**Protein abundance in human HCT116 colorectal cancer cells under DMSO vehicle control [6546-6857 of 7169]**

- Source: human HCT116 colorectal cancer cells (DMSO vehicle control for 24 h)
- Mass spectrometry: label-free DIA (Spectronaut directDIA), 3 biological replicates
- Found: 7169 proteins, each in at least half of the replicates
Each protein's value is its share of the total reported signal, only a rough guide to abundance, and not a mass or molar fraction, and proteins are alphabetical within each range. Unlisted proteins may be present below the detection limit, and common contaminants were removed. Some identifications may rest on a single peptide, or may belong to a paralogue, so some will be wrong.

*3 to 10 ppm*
- AMACR, Alpha-methylacyl-CoA racemase
- ANKRD13A, Ankyrin repeat domain-containing protein 13A
- AP4S1, AP-4 complex subunit sigma-1
- ARHGAP32, Rho GTPase-activating protein 32
- ATF2, Cyclic AMP-dependent transcription factor ATF-2
- ATG14, Beclin 1-associated autophagy-related key regulator
- ATP5MC1/ATP5MC3/ATP5MC2, ATP synthase F(0) complex subunit C1, mitochondrial
- AURKA, Aurora kinase A
- B3GALT6, Beta-1,3-galactosyltransferase 6
- B3GLCT, Beta-1,3-glucosyltransferase
- BDH2, Dehydrogenase/reductase SDR family member 6
- BICD1, Protein bicaudal D homolog 1
- BLM, RecQ-like DNA helicase BLM
- BLTP3B, Bridge-like lipid transfer protein family member 3B
- BOD1L1, Biorientation of chromosomes in cell division protein 1-like 1
- BTG3, Protein BTG3
- C18orf21, UPF0711 protein C18orf21
- C6orf47, Uncharacterized protein C6orf47
- CD164, Sialomucin core protein 24
- CDAN1, Codanin-1
- CDK17, Cyclin-dependent kinase 17
- CENPK, Centromere protein K
- CLIP2, CAP-Gly domain-containing linker protein 2
- CLN5, Bis(monoacylglycero)phosphate synthase CLN5
- COP1, E3 ubiquitin-protein ligase COP1
- CST3, Cystatin-C
- CTBS, Di-N-acetylchitobiase
- DCP2, m7GpppN-mRNA hydrolase
- DDHD2, Triacylglycerol hydrolase DDHD2
- DENND5B, DENN domain-containing protein 5B
- DNAJC25, DnaJ homolog subfamily C member 25
- DNAL4, Dynein axonemal light chain 4
- DOLPP1, Dolichyldiphosphatase 1
- DTWD1, tRNA-uridine aminocarboxypropyltransferase 1
- EIF3E, Eukaryotic translation initiation factor 3 subunit E
- EIF4EBP2, Eukaryotic translation initiation factor 4E-binding protein 2
- ENTPD6, Ectonucleoside triphosphate diphosphohydrolase 6
- ERCC5, DNA excision repair protein ERCC-5
- ETV3, ETS translocation variant 3
- FARP2, FERM, ARHGEF and pleckstrin domain-containing protein 2
- FBXW4, F-box/WD repeat-containing protein 4
- FMNL2, Formin-like protein 2
- FOXO3, Forkhead box protein O3
- FSAF1, 40S small subunit processome assembly factor 1
- FZD7/FZD2, Frizzled-7
- GALNT6, Polypeptide N-acetylgalactosaminyltransferase 6
- GCOM1, GRINL1A combined protein 15
- GID4, Glucose-induced degradation protein 4 homolog
- GOLIM4, Golgi integral membrane protein 4
- GPATCH8, G patch domain-containing protein 8
- HPS5, BLOC-2 complex member HPS5
- HSF2, Heat shock factor protein 2
- HTR1F, 5-hydroxytryptamine receptor 1F
- HYAL2, Hyaluronidase-2
- IDUA, Alpha-L-iduronidase
- INPP4B, Inositol polyphosphate 4-phosphatase type II
- JAG2, Protein jagged-2
- JUND, Transcription factor JunD
- KBTBD11, Kelch repeat and BTB domain-containing protein 11
- KCTD3, BTB/POZ domain-containing protein KCTD3
- KNL1, Outer kinetochore KNL1 complex subunit KNL1
- LAMA5, Laminin subunit alpha-5
- LAMC2, Laminin subunit gamma-2
- LMO7, LIM domain only protein 7
- LNX2, Ligand of Numb protein X 2
- MAPKAP1, Target of rapamycin complex 2 subunit MAPKAP1
- MBD1, Methyl-CpG-binding domain protein 1
- MDM4, Protein Mdm4
- MECP2, Methyl-CpG-binding protein 2
- MEGF8, Multiple epidermal growth factor-like domains protein 8
- MFGE8, Lactadherin
- MFSD8, Major facilitator superfamily domain-containing protein 8
- MKNK2, MAP kinase-interacting serine/threonine-protein kinase 2
- MOB3B/MOB3A, MOB kinase activator 3B
- MRTFB, Myocardin-related transcription factor B
- MSL1, Male-specific lethal 1 homolog
- MTRF1, Peptide chain release factor 1, mitochondrial
- NAAA, N-acylethanolamine-hydrolyzing acid amidase
- NAV1, Neuron navigator 1
- NAXD, ATP-dependent (S)-NAD(P)H-hydrate dehydratase
- NBEAL1, Neurobeachin-like protein 1
- NCBP2AS2, Protein NCBP2AS2
- NDFIP2, NEDD4 family-interacting protein 2
- NDOR1, NADPH-dependent diflavin oxidoreductase 1
- NECTIN1, Nectin-1
- NEURL4, Neuralized-like protein 4
- NKAPD1, Uncharacterized protein NKAPD1
- NPAT, Protein NPAT
- NRGN, Neurogranin
- NTSR1, Neurotensin receptor type 1
- NUDT6, Nucleoside diphosphate-linked moiety X motif 6
- NUFIP1, FMR1-interacting protein NUFIP1
- OFD1, Centriole and centriolar satellite protein OFD1
- OR51G2, Olfactory receptor 51G2
- OXR1, Oxidation resistance protein 1
- PAGR1, PAXIP1-associated glutamate-rich protein 1
- PAK6, Serine/threonine-protein kinase PAK 6
- PARL, Presenilin-associated rhomboid-like protein, mitochondrial
- PCBD2, Pterin-4-alpha-carbinolamine dehydratase 2
- PCNX3, Pecanex-like protein 3
- PDE4DIP, Myomegalin
- PEX26, Peroxisome assembly protein 26
- PIAS1, E3 SUMO-protein ligase PIAS1
- PIEZO1, Piezo-type mechanosensitive ion channel component 1
- PJA2, E3 ubiquitin-protein ligase Praja-2
- POLL, DNA polymerase lambda
- PPP1R16A, Protein phosphatase 1 regulatory subunit 16A
- PPRC1, Peroxisome proliferator-activated receptor gamma coactivator-related protein 1
- PPT2, HCG1999928, isoform CRA_a
- PRDM15, PR domain zinc finger protein 15
- PRKY/PRKX, Putative serine/threonine-protein kinase PRKY
- PRR14, Proline-rich protein 14
- PSRC1, Proline/serine-rich coiled-coil protein 1
- PTPRS, Receptor-type tyrosine-protein phosphatase S
- RAB17, Ras-related protein Rab-17
- RAB27B, Ras-related protein Rab-27B
- RALGAPA1, Ral GTPase-activating protein subunit alpha-1
- RASA2, Ras GTPase-activating protein 2
- RASAL1, RasGAP-activating-like protein 1
- RBKS, Ribokinase
- RCHY1, RING finger and CHY zinc finger domain-containing protein 1
- RECQL5, ATP-dependent DNA helicase Q5
- REEP1, Receptor expression-enhancing protein 1
- RHOC, Rho-related GTP-binding protein RhoC
- RNASEL, 2-5A-dependent ribonuclease
- RSBN1L, Lysine-specific demethylase RSBN1L
- RTN4RL2, Reticulon-4 receptor-like 2
- RUNX1, Runt-related transcription factor 1
- SENP5, Sentrin-specific protease 5
- SENP6, Sentrin-specific protease 6
- SEPHS2, Selenide, water dikinase 2
- SGK3, Serine/threonine-protein kinase Sgk3
- SGMS2, Phosphatidylcholine:ceramide cholinephosphotransferase 2
- SH3RF1, E3 ubiquitin-protein ligase SH3RF1
- SHROOM2, Protein Shroom2
- SLC25A52/SLC25A51, Mitochondrial nicotinamide adenine dinucleotide transporter SLC25A52
- SMAD1, Mothers against decapentaplegic homolog 1
- SMOX, Spermine oxidase
- SNTB1, Beta-1-syntrophin
- SOX8, Transcription factor SOX-8
- SP2, Transcription factor Sp2
- SPATA13, Spermatogenesis-associated protein 13
- SPDL1, Protein Spindly
- SPPL2A, Signal peptide peptidase-like 2A
- SRSF8, Serine/arginine-rich splicing factor 8
- STAU2, Double-stranded RNA-binding protein Staufen homolog 2
- STK33, Serine/threonine-protein kinase 33
- STX2, Syntaxin-2
- SURF2, Surfeit locus protein 2
- SYNE3, Nesprin-3
- TAF10, Transcription initiation factor TFIID subunit 10
- TBC1D1, TBC1 domain family member 1
- TBC1D16, TBC1 domain family member 16
- TBC1D2B, TBC1 domain family member 2B
- TCEAL4, Transcription elongation factor A protein-like 4
- TLCD4, TLC domain-containing protein 4
- TMEM102, Transmembrane protein 102
- TMEM164, Transmembrane protein 164
- TMEM186, Transmembrane protein 186
- TMEM208, Transmembrane protein 208
- TNFRSF18, Tumor necrosis factor receptor superfamily member 18
- TOR2A, Torsin-2A
- TSPAN6, Tetraspanin-6
- TXNL4B, Thioredoxin-like protein 4B
- USP30, Ubiquitin carboxyl-terminal hydrolase 30
- USP38, Ubiquitin carboxyl-terminal hydrolase 38
- USP42, Ubiquitin carboxyl-terminal hydrolase 42
- VPS8, Vacuolar protein sorting-associated protein 8 homolog
- WDR24, GATOR2 complex protein WDR24
- XPR1, Solute carrier family 53 member 1
- ZBTB1, Zinc finger and BTB domain-containing protein 1
- ZBTB11, Zinc finger and BTB domain-containing protein 11
- ZBTB20, Zinc finger and BTB domain-containing protein 20
- ZBTB7A, Zinc finger and BTB domain-containing protein 7A
- ZCCHC17, Zinc finger CCHC domain-containing protein 17
- ZCCHC2, Zinc finger CCHC domain-containing protein 2
- ZNF511, Zinc finger protein 511
- ZNF516, Zinc finger protein 516
- ZNF609, Zinc finger protein 609
- ZNF804A, Zinc finger protein 804A
- ZNRF1, E3 ubiquitin-protein ligase ZNRF1
- ZSWIM8, Zinc finger SWIM domain-containing protein 8

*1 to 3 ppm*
- ABL1, Tyrosine-protein kinase ABL1
- AFTPH, Aftiphilin
- AKAP10, A-kinase anchor protein 10, mitochondrial
- ANKH, Mineralization regulator ANKH
- AP4E1, AP-4 complex subunit epsilon-1
- AP5B1, AP-5 complex subunit beta-1
- ATAD2B, ATPase family AAA domain-containing protein 2B
- ATG4C, Cysteine protease ATG4C
- ATP6V1B1, V-type proton ATPase subunit B, kidney isoform
- ATP7A, Copper-transporting ATPase 1
- BNIP3, BCL2/adenovirus E1B 19 kDa protein-interacting protein 3
- BOLA3, BolA-like protein 3
- BRF2, Transcription factor IIIB 50 kDa subunit
- BTBD9, BTB/POZ domain-containing protein 9
- C6orf136, Uncharacterized protein C6orf136
- C8orf48, Uncharacterized protein C8orf48
- CCP110, Centriolar coiled-coil protein of 110 kDa
- CDK13, Cyclin-dependent kinase 13
- CENPI, Centromere protein I
- CEP135, Centrosomal protein of 135 kDa
- CEP83, Centrosomal protein of 83 kDa
- CLK4, Dual specificity protein kinase CLK4
- CRAT, Carnitine O-acetyltransferase
- CRB3, Protein crumbs homolog 3
- CSNK1G1, Casein kinase I isoform gamma-1
- CWF19L2, CWF19-like protein 2
- DCAF6, DDB1- and CUL4-associated factor 6
- DGKQ, Diacylglycerol kinase theta
- DNAJC15, DnaJ homolog subfamily C member 15
- DNMT3A, DNA (cytosine-5)-methyltransferase 3A
- DNMT3B, DNA (cytosine-5)-methyltransferase 3B
- DOLK, Dolichol kinase
- DTNA, Dystrobrevin alpha
- EDEM2, ER degradation-enhancing alpha-mannosidase-like protein 2
- ESCO2, N-acetyltransferase ESCO2
- ESS2, Splicing factor ESS-2 homolog
- EXO1, Exonuclease 1
- FBXL20, F-box/LRR-repeat protein 20
- FUNDC1, FUN14 domain-containing protein 1
- FXYD3, FXYD domain-containing ion transport regulator 3
- GALNT10, Polypeptide N-acetylgalactosaminyltransferase 10
- GTF3C6, General transcription factor 3C polypeptide 6
- GTSE1, G2 and S phase-expressed protein 1
- HERPUD2, Homocysteine-responsive endoplasmic reticulum-resident ubiquitin-like domain member 2 protein
- HPCAL4, Hippocalcin-like protein 4
- IFIT1, Antiviral innate immune response effector IFIT1
- IFT46, Intraflagellar transport protein 46 homolog
- INIP, SOSS complex subunit C
- ITM2B, Integral membrane protein 2B
- KHNYN, Protein KHNYN
- LPAR1, Lysophosphatidic acid receptor 1
- LPAR2, Lysophosphatidic acid receptor 2
- LRFN1, Leucine-rich repeat and fibronectin type III domain-containing protein 1
- LRRC14, Leucine-rich repeat-containing protein 14
- MACO1, Macoilin
- MAGEA3, Melanoma-associated antigen 3
- MAPK8IP3, C-Jun-amino-terminal kinase-interacting protein 3
- MAPKAPK2, MAP kinase-activated protein kinase 2
- MARVELD2, MARVEL domain-containing protein 2
- MASTL, Serine/threonine-protein kinase greatwall
- MBD4, Methyl-CpG-binding domain protein 4
- MTFR1L, Mitochondrial fission regulator 1-like
- NEK4, Serine/threonine-protein kinase Nek4
- NGFR, Tumor necrosis factor receptor superfamily member 16
- NR3C1, Glucocorticoid receptor
- PAXIP1, PAX-interacting protein 1
- PCBP4, Poly(rC)-binding protein 4
- PCTP, Phosphatidylcholine transfer protein
- PDP2, [Pyruvate dehydrogenase [acetyl-transferring]]-phosphatase 2, mitochondrial
- PECR, Peroxisomal trans-2-enoyl-CoA reductase
- PHLDB1, Pleckstrin homology-like domain family B member 1
- PLXNA3, Plexin-A3
- POLI, DNA polymerase iota
- PPDPF, Pancreatic progenitor cell differentiation and proliferation factor
- PRKCE, Protein kinase C epsilon type
- PRR12, Proline-rich protein 12
- PSME3IP1, PSME3-interacting protein
- PTOV1, Prostate tumor-overexpressed gene 1 protein
- R3HDM4, R3H domain-containing protein 4
- RAB11FIP2, Rab11 family-interacting protein 2
- RAD51AP2, RAD51-associated protein 2
- RADX, RPA-related protein RADX
- RAPGEF1, Rap guanine nucleotide exchange factor 1
- RBIS, Ribosomal biogenesis factor
- REPIN1, DNA-binding protein REPIN1
- RFWD3, E3 ubiquitin-protein ligase RFWD3
- RFX3, Transcription factor RFX3
- RFX5, DNA-binding protein RFX5
- RMND5B, E3 ubiquitin-protein transferase RMND5B
- RNF139, E3 ubiquitin-protein ligase RNF139
- RTN2, Reticulon-2
- SBF2, Myotubularin-related protein 13
- SDHAF1, Succinate dehydrogenase assembly factor 1, mitochondrial
- SEMA4D, Semaphorin-4D
- SFMBT1, Scm-like with four MBT domains protein 1
- SIRT2, NAD-dependent protein deacetylase sirtuin-2
- SLC37A3, Sugar phosphate exchanger 3
- SLC41A3, Solute carrier family 41 member 3
- SLX4IP, Protein SLX4IP
- SNAPC3, snRNA-activating protein complex subunit 3
- SNX16, Sorting nexin-16
- SREK1IP1, Protein SREK1IP1
- STAMBPL1, AMSH-like protease
- STC2, Stanniocalcin-2
- SYNJ1, Synaptojanin-1
- SYNJ2, Synaptojanin-2
- TANGO6, Transport and Golgi organization protein 6 homolog
- TARS3, Threonine--tRNA ligase 2, cytoplasmic
- TEX13A, Testis-expressed protein 13A
- THEMIS2, Protein THEMIS2
- TLCD3A, TLC domain-containing protein 3A
- TMEM120A, Transmembrane protein 120A
- TMEM200A, Transmembrane protein 200A
- TMEM67, Meckelin
- TPRN, Taperin
- TRAF7, E3 ubiquitin-protein ligase TRAF7
- TRMT44, Probable tRNA (uracil-O(2)-)-methyltransferase
- TRMT61B, tRNA (adenine(58)-N(1))-methyltransferase, mitochondrial
- TSC1, Hamartin
- TSC22D2, TSC22 domain family protein 2
- TSC22D4, TSC22 domain family protein 4
- WHR1, Winged helix repair factor 1
- WIPF3, WAS/WASL-interacting protein family member 3
- WNK2, Serine/threonine-protein kinase WNK2
- ZBED1, E3 SUMO-protein ligase ZBED1
- ZBTB40, Zinc finger and BTB domain-containing protein 40
- ZFYVE1, Zinc finger FYVE domain-containing protein 1
- ZNF195, Zinc finger protein 195
- ZNF280D, Zinc finger protein 280D
- ZNF888, Zinc finger protein 888